== LOC100805203 Eukaryotic translation initiation factor 3 subunit C in Glycine max ==

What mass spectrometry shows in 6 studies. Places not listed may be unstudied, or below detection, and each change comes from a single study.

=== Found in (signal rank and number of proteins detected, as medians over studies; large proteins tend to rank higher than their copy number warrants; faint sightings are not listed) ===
root [no. 560 of 5500 (1 study)]
seed [no. 720 of 3500 (1 study)]
alternative protein food [no. 920 of 4300 (1 study)]
leaf [no. 1200 of 4500 (2 studies, 1000 to 1400)]
tofu [no. 780 of 1300 (1 study)]
miso (microbial community with Glycine max) [no. 760 of 1200 (1 study)]